Title: pycB, Pyruvate carboxylase subunit B, Pseudomonas putida

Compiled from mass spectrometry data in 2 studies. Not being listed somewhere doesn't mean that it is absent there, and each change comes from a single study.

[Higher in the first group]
  Pseudomonas putida KT2440 CRISPRi strains engineered for isoprenol production; CRISPRi PP_0368+PP_0751+PP_0812 vs control strain: 1.9× (n=3)
  Pseudomonas putida KT2440 CRISPRi strains engineered for isoprenol production; CRISPRi PP_0368+PP_0751+PP_0813 vs control strain: 2.1× (n=3)
  Pseudomonas putida KT2440 CRISPRi strains engineered for isoprenol production; CRISPRi PP_0368+PP_0751+PP_4189 vs control strain: 1.8× (n=3)
  Pseudomonas putida KT2440 CRISPRi strains engineered for isoprenol production; CRISPRi PP_0751+PP_0814+PP_4189 vs control strain: 2.3× (n=3); this study has 5 more such comparisons

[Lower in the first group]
  Pseudomonas putida KT2440 CRISPRi strains engineered for isoprenol production; CRISPRi PP_0813+PP_0814+PP_0815 vs control strain: 1.7× (n=3)
  rhamnolipid-producing Pseudomonas putida JAG1 (KT2440 derivative) cells grown in M9 mineral medium; acetate vs glucose as sole carbon source: 4.8× (n=5)